## GATD3 – Glutamine amidotransferase class 1 domain containing 3 in Sus scrofa

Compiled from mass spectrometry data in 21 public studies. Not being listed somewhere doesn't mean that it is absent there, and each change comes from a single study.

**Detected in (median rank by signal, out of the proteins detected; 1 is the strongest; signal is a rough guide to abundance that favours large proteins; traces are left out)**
  heart	no. 99 of 2400 (1 study)
  heart left ventricle	no. 100 of 2400 (2 studies, 100 to 110)
  heart	no. 180 of 1400 (1 study)
  granulosa cells	no. 320 of 3100 (1 study)
  caudate nucleus	no. 420 of 5100 (1 study)
  cerebral cortex	no. 420 of 4600 (1 study)
  liver	no. 300 of 1900 (1 study)
  skeletal muscle	no. 340 of 1900 (2 studies, 320 to 350)
  sperm	no. 280 of 1300 (1 study)
  airway leukocytes	no. 500 of 2400 (1 study)
  lung upper lobe	no. 580 of 2900 (1 study)
  lung lower lobe	no. 610 of 3200 (1 study)
  pancreas	no. 960 of 6500 (2 studies, 930 to 990)
  vocal fold	no. 490 of 1600 (1 study)
  anterior pituitary cells	no. 1000 of 6400 (1 study)
  pituitary gland	no. 1200 of 6400 (1 study)
  pancreatic ductal organoids	no. 1400 of 8300 (1 study)
  lung	no. 1000 of 4200 (2 studies, 370 to 1700)
  jejunum (Sus scrofa domesticus with Porcine epidemic diarrhea virus)	no. 570 of 1300 (1 study)
  jejunum	no. 590 of 1300 (1 study)
  fermented sausage (Sus scrofa with Lactococcus lactis)	no. 880 of 1900 (1 study)
  oocytes	no. 1100 of 1700 (1 study)

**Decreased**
  Duchenne muscular dystrophy model (DMD exon 52 deletion) vs wild type [skeletal muscle (tibialis cranialis) of 3.5-month-old pigs]: 2.6× (n=3)